# IFR2 (Isoflavone reductase homolog 2) in Glycine max

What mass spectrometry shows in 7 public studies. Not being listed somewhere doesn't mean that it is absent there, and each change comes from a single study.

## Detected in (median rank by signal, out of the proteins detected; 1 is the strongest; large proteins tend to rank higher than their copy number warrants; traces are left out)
  tofu | no. 63 of 1300 (1 study)
  miso (microbial community with Glycine max) | no. 63 of 1200 (1 study)
  alternative protein food | no. 130 of 4300 (1 study)
  tempeh (microbial community with Glycine max) | no. 83 of 1100 (1 study)
  leaf | no. 310 of 4500 (2 studies, 210 to 420)
  radicle | no. 510 of 3100 (1 study)
  leaf (Glycine max with Tetranychus urticae) | no. 520 of 840 (1 study)

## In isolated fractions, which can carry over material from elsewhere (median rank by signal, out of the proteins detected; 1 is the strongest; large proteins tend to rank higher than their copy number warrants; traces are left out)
  seed, protein isolate | no. 55 of 220 (1 study)

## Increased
  low phosphate vs high phosphate, in first trifoliate leaves of soybean (Williams 82) seedlings grown hydroponically: 2.8-fold (n=3)